# ADP-ribosylhydrolase ARH1 (Adprh) in Rattus norvegicus

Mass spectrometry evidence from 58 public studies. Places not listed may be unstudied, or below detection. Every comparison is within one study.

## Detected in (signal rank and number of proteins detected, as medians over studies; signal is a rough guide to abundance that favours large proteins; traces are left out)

- thymus — #570 of 3800 (1 study)
- NR8383 cells — #930 of 6000 (1 study)
- lateral septum — #860 of 3800 (1 study)
- primitive heart tube — #1300 of 7100 (1 study)
- heart primordium — #1300 of 7200 (1 study)
- ovary — #880 of 2400 (1 study)
- muscle — #720 of 1400 (1 study)
- cerebral cortex — #1300 of 3900 (1 study)
- kidney — #1800 of 7300 (3 studies, 690 to 3300)
- visual cortex — #950 of 1900 (1 study)
- Sertoli cells — #1400 of 4400 (1 study)
- spermatocytes — #1500 of 4300 (1 study)
- spleen — #1200 of 2600 (1 study)
- spermatids — #1500 of 4200 (1 study)
- spinal cord — #1800 of 5500 (4 studies, 1300 to 2200)
- PC12 cells — #1300 of 2900 (2 studies, 830 to 1800)
- lung — #1700 of 5100 (3 studies, 1500 to 3000)
- NR8383 macrophages — #910 of 1300 (1 study)
- medial amygdala — #1800 of 4500 (1 study)
- medial prefrontal cortex — #1800 of 4500 (1 study)
- bone marrow mesenchymal stromal cells — #2300 of 7300 (1 study)
- frontal cortex — #2100 of 5800 (2 studies, 1400 to 2700)
- neurointermediate lobe of pituitary — #2400 of 7400 (2 studies, 2200 to 2600)
- cortical neurons — #1600 of 3300 (2 studies, 1200 to 2000)
- kidney tubules — #2200 of 5900 (1 study)
- hippocampus — #1900 of 4800 (7 studies, 1700 to 2600)
- INS-1E cells — #2900 of 10000 (1 study)
- brain — #1500 of 2800 (5 studies, 1200 to 1900)
- cultured neuronal cells — #2300 of 6300 (1 study)
- testis — #1600 of 2900 (3 studies, 1500 to 2700)
- cardiomyocytes — #2200 of 4700 (2 studies, 2200 to 2300)
- neocortex — #1900 of 3300 (1 study)
- glomerulus — #2700 of 6200 (1 study)
- trigeminal ganglion — #2400 of 4800 (1 study)
- nucleus accumbens — #2700 of 5900 (2 studies)
- heart — #2600 of 5500 (4 studies, 2300 to 2900)
- oligodendrocyte precursor cells — #2200 of 3400 (1 study)
- INS-1 832/13 cells — #2100 of 3200 (1 study)
- heart left ventricle — #2300 of 3600 (2 studies, 2000 to 2500)
- submandibular gland — #2900 of 4700 (1 study)
- INS-1 cells — #3100 of 5000 (1 study)
- cerebellum molecular layer — #3200 of 5100 (1 study)
- left ventricle — #3400 of 5400 (1 study)
- left atrium — #3600 of 5600 (1 study)
- right atrium — #3800 of 5700 (1 study)
- right ventricle — #3600 of 5300 (1 study)

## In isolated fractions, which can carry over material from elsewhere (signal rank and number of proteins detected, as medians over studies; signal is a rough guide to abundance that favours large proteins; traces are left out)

- INS-1E cells, cytoplasm — #1600 of 6800 (1 study)

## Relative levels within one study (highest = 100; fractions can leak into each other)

- fractions of INS-1E cells: cytoplasm 100, whole 42, nucleus 5, membranes 2

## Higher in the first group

- membrane-enriched fraction of rat L6 myoblast cell line differentiated into myotubes | 7-day myotubes vs undifferentiated myoblasts | 1.4-fold (n=3)
- neonatal rat ventricular myocytes in culture | Tbx18 transduction vs GFP transduction | 1.4-fold (n=5)

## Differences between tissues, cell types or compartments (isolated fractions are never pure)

- Rattus norvegicus INS-1E cells | cytoplasm vs total lysate | 1.7-fold higher (n=3)
- Rattus norvegicus INS-1E cells | membrane fraction vs total lysate | 21-fold lower (n=3)
- Rattus norvegicus INS-1E cells | nucleus vs total lysate | 8.3-fold lower (n=3)
- Rattus norvegicus | skeletal muscle vs liver, both fresh frozen | 31-fold higher (n=4)
- Rattus norvegicus | leg muscle vs kidney | 2.1-fold higher (n=4)
- Rattus norvegicus | testis vs liver, both fresh frozen | 11-fold higher (n=4)
- Rattus norvegicus | testis vs kidney | 2-fold higher (n=4)